**Compounds identified in baby corn (Zea mays)**

Baby corn is the immature ear of maize, harvested before pollination and eaten whole. A sample was analysed by untargeted liquid chromatography–tandem mass spectrometry, and compounds were named by matching fragment spectra to reference libraries.

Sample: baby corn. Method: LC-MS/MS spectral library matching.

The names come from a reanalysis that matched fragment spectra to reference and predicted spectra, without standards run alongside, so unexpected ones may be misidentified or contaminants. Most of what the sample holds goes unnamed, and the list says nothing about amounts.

  Feruloylputrescine
  Feruloyltyramine
  Riboflavin
  Tryptophan
  Tyrosine

Feruloylputrescine and feruloyltyramine are conjugates of ferulic acid with amines, and they are well known in maize tissues, including the kernels and cob.